## Canis lupus CSNK2B (Casein kinase II subunit beta)

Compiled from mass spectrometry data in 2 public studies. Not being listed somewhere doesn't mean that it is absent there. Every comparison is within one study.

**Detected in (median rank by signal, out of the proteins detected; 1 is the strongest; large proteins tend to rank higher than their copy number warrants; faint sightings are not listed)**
endothelial colony-forming cells [rank 1200 of 7200 (1 study)]
SI-6 cells (Canis lupus familiaris with Influenza A virus) [rank 650 of 1300 (1 study)]
MDCK cells (Canis lupus familiaris with Influenza A virus) [rank 680 of 1300 (1 study)]